**EPHX1 (Epoxide hydrolase 1), Equus caballus**

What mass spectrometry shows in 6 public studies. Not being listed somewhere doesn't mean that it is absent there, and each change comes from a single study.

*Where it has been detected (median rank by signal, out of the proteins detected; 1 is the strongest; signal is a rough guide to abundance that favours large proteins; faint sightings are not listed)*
endometrium [no. 250 of 2000 (1 study)]
common digital extensor tendon [no. 650 of 3800 (1 study)]
superficial digital flexor tendon [no. 840 of 4600 (1 study)]
deep digital flexor tendon [no. 800 of 3900 (1 study)]
right ventricle [no. 950 of 4600 (1 study)]
left ventricle [no. 1300 of 4500 (1 study)]
articular cartilage [no. 1100 of 3000 (1 study)]
right atrium [no. 1300 of 3900 (2 studies, 630 to 1900)]
left atrium [no. 1100 of 3100 (3 studies, 900 to 1700)]